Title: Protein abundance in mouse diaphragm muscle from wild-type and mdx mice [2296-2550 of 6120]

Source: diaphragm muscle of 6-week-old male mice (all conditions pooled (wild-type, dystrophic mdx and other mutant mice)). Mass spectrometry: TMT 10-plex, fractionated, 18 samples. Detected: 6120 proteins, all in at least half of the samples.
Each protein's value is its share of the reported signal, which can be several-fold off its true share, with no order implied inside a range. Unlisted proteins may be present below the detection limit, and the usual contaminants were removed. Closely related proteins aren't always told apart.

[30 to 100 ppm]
- Abca9 [Q8K449]
- Abcd1 [P48410]
- Abcd2 [Q61285]
- Abr [Q5SSL4]
- Actbl2 [Q8BFZ3]
- Acyp1 [P56376]
- Adam10 [O35598]
- Alpl [P09242]
- Alyref [O08583]
- Angel2 [Q8K1C0]
- Ano6 [Q6P9J9]
- Anxa8 [O35640]
- Apcs [P12246]
- Aqp1 [Q02013]
- Aqr [Q8CFQ3]
- Arap1 [Q4LDD4]
- Arf4 [P61750]
- Arfgap1 [Q9EPJ9]
- Arhgef12 [Q8R4H2]
- Arhgef6 [Q8K4I3]
- Arl8b [Q9CQW2]
- Armc1 [Q9D7A8]
- Atg3 [Q9CPX6]
- Atp6v0a1 [Q9Z1G4]
- Atp6v1h [Q8BVE3]
- Bax [Q07813]
- Bhmt [O35490]
- Bin2 [D3Z6Q9]
- Bod1l [E9Q6J5]
- Brox [Q8K2Q7]
- C4bpa [P08607]
- Carm1 [Q9WVG6]
- Cav3 [P51637]
- Ccdc127 [Q3TC33]
- Ccdc25 [Q78PG9]
- Ccdc9 [Q8VC31]
- Cd47 [Q61735]
- Cd9 [P40240]
- Cdc73 [Q8JZM7]
- Cdh5 [P55284]
- Cdnf [Q8CC36]
- Cenpv [Q9CXS4]
- Cep170 [Q6A065]
- Cfdp1 [O88271]
- Cherp [Q8CGZ0]
- Cnot1 [Q6ZQ08]
- Cnpy3 [Q9DAU1]
- Col5a1 [O88207]
- Colec12 [Q8K4Q8]
- Coq4 [Q8BGB8]
- Cpped1 [Q8BFS6]
- Cpq [Q9WVJ3]
- Cpsf6 [Q6NVF9]
- Crip2 [Q9DCT8]
- Csnk1a1 [Q8BK63]
- Csrp2 [P97314]
- Ctif [Q6PEE2]
- Ctsa [P16675]
- Ctsl [P06797]
- Cyb5a [P56395]
- Dcaf6 [Q9DC22]
- Dennd4c [A6H8H2]
- Dis3l2 [Q8CI75]
- Dkc1 [Q9ESX5]
- Dnajb2 [Q9QYI5]
- Dnajc10 [Q9DC23]
- Dock2 [Q8C3J5]
- Drg2 [Q9QXB9]
- Dynll1 [P63168]
- Eif1b/Eif1 [Q9CXU9]
- Eif2b4 [Q61749]
- Eif3k [Q9DBZ5]
- Elmo1 [Q8BPU7]
- Eloa [Q8CB77]
- Elp1 [Q7TT37]
- Emc2 [Q9CRD2]
- Emc8 [O70378]
- Enah [Q03173]
- Epb42 [P49222]
- Epm2aip1 [Q8VEH5]
- Eps8 [Q08509]
- Fabp1 [P12710]
- Fahd2a [Q3TC72]
- Fam98a [Q3TJZ6]
- Fxn [O35943]
- Gaa [P70699]
- Gadd45gip1 [Q9CR59]
- Gclm [O09172]
- Gfpt2 [Q9Z2Z9]
- Gga1 [Q8R0H9]
- Ghitm [Q91VC9]
- Gid8 [Q9D7M1]
- Gmfb [Q9CQI3]
- Gng12 [Q9DAS9]
- Golim4 [Q8BXA1]
- Gpcpd1 [Q8C0L9]
- Guk1 [Q64520]
- H1-4 [P43274]
- H2-Ab1 [P14483]
- Hacd3 [Q8K2C9]
- Hcfc1 [Q61191]
- Hdac2 [P70288]
- Hm13 [Q9D8V0]
- Hmbs [P22907]
- Hnrnph1 [O35737]
- Hras [Q61411]
- Iap [P03975]
- Ifit1 [Q64282]
- Ifit3 [Q64345]
- Ilf2 [Q9CXY6]
- Inpp4b [Q6P1Y8]
- Itgb5 [O70309]
- Kif2a [P28740]
- Kifbp [Q6ZPU9]
- Kpna4 [O35343]
- Lancl2 [Q9JJK2]
- Larp7 [Q05CL8]
- Ldhd [Q7TNG8]
- Lgalsl [Q8VED9]
- Lgmn [O89017]
- Lyz2/Lyz1 [P08905]
- Lzic [Q8K3C3]
- M6pr [P24668]
- Macroh2a2 [Q8CCK0]
- Map1s [Q8C052]
- Mapk8ip3 [Q9ESN9]
- Mars2 [Q499X9]
- Mast2 [Q60592]
- Mbnl1/Mbnl2 [Q9JKP5]
- Mcee [Q9D1I5]
- Mdp1 [Q9D967]
- Memo1 [Q91VH6]
- Mff [Q6PCP5]
- Mgst3 [Q9CPU4]
- Mndal [D0QMC3]
- Mrpl40 [Q9Z2Q5]
- Mrpl53 [Q9D1H8]
- Mrpl58 [Q8R035]
- Mrps23 [Q8VE22]
- Mtr [A6H5Y3]
- Myo5b [P21271]
- Naprt [Q8CC86]
- Naxe [Q8K4Z3]
- Ncbp1 [Q3UYV9]
- Ncln [Q8VCM8]
- Ncstn [P57716]
- Ndufa11 [Q9D8B4]
- Nefh [P19246]
- Nfib [P97863]
- Nfkb1 [P25799]
- Nfu1 [Q9QZ23]
- Nipbl [Q6KCD5]
- Nolc1 [E9Q5C9]
- Nos3 [P70313]
- Npc2 [Q9Z0J0]
- Npl [Q9DCJ9]
- Nr3c1 [P06537]
- Nrp1 [P97333]
- Nt5dc3 [Q3UHB1]
- Nudt13 [Q8JZU0]
- Nup54 [Q8BTS4]
- Nup85 [Q8R480]
- Osbpl9 [A2A8Z1]
- Padi2 [Q08642]
- Papln [Q9EPX2]
- Pbdc1 [Q9D0B6]
- Pcbp2 [Q61990]
- Pdcd4 [Q61823]
- Pde2a [Q922S4]
- Pde4dip [Q80YT7]
- Pdxk [Q8K183]
- Pgam5 [Q8BX10]
- Phospho1 [Q8R2H9]
- Phykpl [Q8R1K4]
- Plod2 [Q9R0B9]
- Pnpla2 [Q8BJ56]
- Ppil4 [Q9CXG3]
- Ppp2r5c [Q60996]
- Ppp3r1 [Q63810]
- Prg4 [Q9JM99]
- Prkaa2 [Q8BRK8]
- Prmt5 [Q8CIG8]
- Prpf31 [Q8CCF0]
- Prrc2a [Q7TSC1]
- Ptbp1 [P17225]
- Ptpn12 [P35831]
- Ptrh2 [Q8R2Y8]
- Pycr2 [Q922Q4]
- Qsox1 [Q8BND5]
- Rad21 [Q61550]
- Rcc1 [Q8VE37]
- Rilp [Q5ND29]
- Rnf114 [Q9ET26]
- Rnf213 [E9Q555]
- Rpa1 [Q8VEE4]
- Rpl27a [P14115]
- Rpl32 [P62911]
- Rprd1b [Q9CSU0]
- Rps15a [P62245]
- Rps6ka5 [Q8C050]
- S100a4 [P07091]
- Saa4 [P31532]
- Sarnp [Q9D1J3]
- Sbk2 [P0C5K1]
- Scn4b [Q7M729]
- Scpep1 [Q920A5]
- Sdr39u1 [Q5M8N4]
- Selenoo [Q9DBC0]
- Selenop [P70274]
- Septin4 [P28661]
- Sf1 [Q64213]
- Sf3b6 [P59708]
- Sgcb [P82349]
- Slc12a4 [Q9JIS8]
- Snx9 [Q91VH2]
- Son [Q9QX47]
- Srgap2 [Q91Z67]
- Sri [Q6P069]
- Srpk2 [O54781]
- Srsf10 [Q9R0U0]
- Stam [P70297]
- Steap4 [Q923B6]
- Stom [P54116]
- Strip1 [Q8C079]
- Surf1 [P09925]
- Tapt1 [Q4VBD2]
- Tbcc [Q8VCN9]
- Thumpd3 [P97770]
- Timm8a1 [Q9WVA2]
- Timm8b [P62077]
- Tmem38b [Q9DAV9]
- Tmx2 [Q9D710]
- Tomm5 [B1AXP6]
- Trappc3 [O55013]
- Trim47 [Q8C0E3]
- Trmt10c [Q3UFY8]
- Txndc17 [Q9CQM5]
- Uap1 [Q91YN5]
- Ubac1 [Q8VDI7]
- Ubap2 [Q91VX2]
- Ube2h [P62257]
- Ubl4a [P21126]
- Ubqln1 [Q8R317]
- Ubr1 [O70481]
- Ubxn4 [Q8VCH8]
- Ufd1 [P70362]
- Ufsp2 [Q99K23]
- Usp19 [Q3UJD6]
- Vldlr [P98156]
- Wasf2 [Q8BH43]
- Wdr26 [Q8C6G8]
- Wdr48 [Q8BH57]
- Zfyve19 [Q9DAZ9]
- Zw10 [O54692]
- Zyx [Q62523]